## Fecal metabolites of male Swiss Webster mice mono-colonized with Clostridium sporogenes

Germ-free male Swiss Webster mice were colonized with Clostridium sporogenes ATCC 15579 alone and kept on standard chow for four weeks before feces were sampled. C. sporogenes ferments amino acids in paired Stickland reactions, reducing proline to 5-aminovalerate and turning aromatic amino acids into products such as indolepropionic acid. Metabolites were identified against a library of authentic standards.

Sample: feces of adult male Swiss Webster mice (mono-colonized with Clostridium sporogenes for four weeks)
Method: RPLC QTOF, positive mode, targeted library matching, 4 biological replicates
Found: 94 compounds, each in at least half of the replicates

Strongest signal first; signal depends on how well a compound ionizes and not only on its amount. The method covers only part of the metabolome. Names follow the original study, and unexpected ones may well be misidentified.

5-Aminopentanoic acid or Valine
Creatinine
Leucine or Norleucine
Glutamic acid or N-Methyl-aspartic acid
Phenylalanine
Allo-isoleucine or Isoleucine
Elaidic acid or Oleic acid or Petroselinic acid
Tyrosine
Glutamine
Methionine
Creatine
Tryptophan
4-Aminobutyric acid
N-Acetyllysine
Aspartic acid
1-Aminocyclopropane-1-carboxylic acid
Nicotinic acid or Picolinic acid
1,6-Anhydroglucose
Asparagine
Betaine
Lysine
Methylnicotinic acid
Indolepropionic acid
2-Aminoadipic acid
Serine
Pipecolic acid
Maltotriose or Raffinose
Glycerophosphocholine
Histidine
Cadaverine
Inosine
N-Acetylglutamic acid
N-Acetylmethionine
Spermidine
Disaccharide
Galactitol or Mannitol
N-Acetylneuraminic acid
CAR 12:0
Hexosamine
Allantoin
4-Guanidinobutanoic acid
Pyroglutamic acid
1-Methylnicotinamide
Homocitrulline
N-Acetylaspartic acid
N6,N6,N6-Trimethyllysine
2-Aminophenol
Azelaic acid
Trigonelline
Cinnamoylglycine
Nicotinamide
Deoxycytidine
Cytidine
Amino(4-hydroxycyclohexyl)acetic acid
Carnitine
Urocanic acid
Hexose
Gluconolactone or Gulonic acid gamma-lactone
Palmitic acid
3-Hydroxypropionic acid
Rhamnose or Fucose
Thymine
N-Acetylputrescine
Pyridoxamine
Arabitol or Xylitol
CAR 10:0
5-Hydroxytryptophan
Agmatine
Suberic acid
Acetylcarnitine
Taurine
1-Methyladenosine
Indole-3-butyric acid
Coproporphyrin III
4-Pyridoxic acid
5'-Methylthioadenosine
2,6-Dimethoxybenzoic acid
Adenine
Isovalerylglycine
Erythritol or Threitol
Methyl indole-3-acetate
Uridine
Aspartyl-phenylalanine
CAR 3:0
Hippuric acid
Lumichrome
CAR 8:0
Cystine
Ferulic acid
4-Hydroxyphenylacetic acid
5-Hydroxylysine
Xanthurenic acid
Nicotinamide mononucleotide
Pentadecanoic acid

The most intense feature is assigned to either 5-aminovalerate or valine, which this method cannot tell apart. Abundant 5-aminovalerate would fit Stickland reduction of proline. Indolepropionic acid, a known C. sporogenes product from tryptophan, is also detected.